== Caenorhabditis elegans Molting protein mlt-10 (mlt-10) ==

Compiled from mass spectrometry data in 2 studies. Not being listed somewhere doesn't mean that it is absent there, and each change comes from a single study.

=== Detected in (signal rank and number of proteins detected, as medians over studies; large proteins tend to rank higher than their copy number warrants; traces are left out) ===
- young adult	rank 1100 of 5400 (1 study)
- L4 larva	rank 2300 of 6000 (1 study)

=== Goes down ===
- 1-day-old adult Caenorhabditis elegans wild-type worms; cisplatin (300 ug/ml, 6 h) vs untreated: 13x (n=4)
- 1-day-old adult Caenorhabditis elegans sek-1 mutant worms; cisplatin (300 ug/ml, 6 h) vs untreated, in sek-1 mutants: 7.8x (n=4)